**VIT_07s0031g00980, Bifunctional aspartate aminotransferase and glutamate/aspartate-prephenate aminotransferase in Vitis vinifera**

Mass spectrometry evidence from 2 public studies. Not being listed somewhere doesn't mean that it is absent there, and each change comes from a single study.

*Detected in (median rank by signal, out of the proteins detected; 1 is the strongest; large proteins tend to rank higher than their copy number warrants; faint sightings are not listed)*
- berry mesocarp | rank 220 of 1400 (1 study)
- leaf (Vitis vinifera with Grapevine red blotch virus) | rank 580 of 3000 (1 study)
- young leaf | rank 560 of 2400 (1 study)
- young leaf (Vitis vinifera with Grapevine red blotch virus) | rank 620 of 2400 (1 study)
- leaf petiole (Vitis vinifera with Grapevine red blotch virus) | rank 860 of 4000 (1 study)
- leaf | rank 760 of 2900 (1 study)
- leaf petiole | rank 1100 of 3900 (1 study)

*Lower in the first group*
- berry mesocarp of Niagara Rosada grapevine | veraison vs pre-veraison | 6.7-fold (n=3)
- berry mesocarp of Niagara Rosada grapevine | post-veraison vs pre-veraison | 14-fold (n=3)
- berry mesocarp of Niagara Rosada grapevine | post-veraison vs veraison | 2-fold (n=3)